Anionic metabolites in whole Xenopus tropicalis tadpoles (negative-ion HILIC panel)

Stage 41 Xenopus tropicalis tadpoles were given a tail-vein injection of a fluorescent dextran tracer only. They were collected 24 hours later as controls for a 2-deoxyglucose experiment. Polar metabolites from whole animals were measured with a targeted triple-quadrupole panel in negative ion mode, which favours acids, sugar phosphates and nucleotides.

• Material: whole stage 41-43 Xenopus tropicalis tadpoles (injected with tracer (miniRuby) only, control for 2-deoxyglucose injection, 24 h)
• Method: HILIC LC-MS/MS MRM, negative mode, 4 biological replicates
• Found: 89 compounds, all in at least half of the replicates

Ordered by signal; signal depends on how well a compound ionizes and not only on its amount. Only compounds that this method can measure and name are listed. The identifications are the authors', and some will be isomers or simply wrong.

• Hypoxanthine
• IMP
• Glutathione
• Glucose 6-phosphate
• N-Acetylaspartylglutamic acid
• Xanthine
• Ribose 5-phosphate
• N-Acetylaspartic acid
• Uracil
• Hexose phosphate
• Linoleic acid
• Adenine
• Ribulose 5-phosphate
• Sedoheptulose 7-phosphate
• UDP-Glucose
• UDP-N-acetylglucosamine
• Phosphoethanolamine
• Arachidonic acid
• Lactic acid
• Glutathione disulfide
• Dihydroxyacetone phosphate or Glyceraldehyde 3-phosphate
• Kynurenic acid
• Cholesterol sulfate
• AMP
• Pseudouridine
• N-Acetylneuraminic acid
• Pantothenic acid
• Glycerol 3-phosphate
• Glucose
• 2-Oxoglutaric acid
• Succinic acid
• Lactose or Trehalose
• 3-Hydroxybutyric acid
• Inositol
• Thymidine
• Linolenic acid
• Citrulline
• Itaconic acid
• Palmitic acid
• 2-Hydroxyisobutyric acid or 2-Hydroxybutyric acid
• N-Acetylalanine
• 2-Aminoadipic acid
• Azelaic acid
• 3-Hydroxyisovaleric acid
• Xanthosine
• Adenylosuccinic acid
• Suberic acid
• cis-Aconitic acid
• Phosphoenolpyruvic acid
• Citraconic acid
• Orotic acid
• N-Acetylglutamic acid
• Acetylphosphate
• Oxaloacetic acid
• CMP
• N-Acetyltyrosine
• Glucuronic acid
• Sorbitol
• Cystathionine
• Isovaleric acid or 3-Oxobutanoic acid or 4-Oxobutanoic acid
• Arabitol or Xylitol
• Homogentisic acid
• dTMP
• Methylmalonic acid
• Maleic acid
• Myristic acid
• gamma-Aminobutyric acid
• Glutaric acid
• Margaric acid
• Guanidoacetic acid
• Pyruvic acid
• Glyceraldehyde
• N-Formylmethionine
• Erythrose 4-phosphate
• Malondialdehyde
• Glucosamine 6-phosphate
• 3-Hydroxy-3-methylglutaric acid
• Indole-3-carboxylic acid
• Methylsuccinic acid
• Uric acid
• Xylonic acid
• N-Acetylglycine
• Allantoin
• Indole-2-carboxylic acid
• 5-Methyluridine
• N-Acetylglutamine
• Anthranilic acid
• cGMP
• Phenylacetic acid

Hypoxanthine and IMP top the list. Both are purine metabolites, and part of their signal may arise from ATP degradation during handling. Glutathione ranks high, and sugar phosphates of glycolysis and the pentose phosphate pathway are well represented: glucose 6-phosphate, ribose 5-phosphate, ribulose 5-phosphate and sedoheptulose 7-phosphate.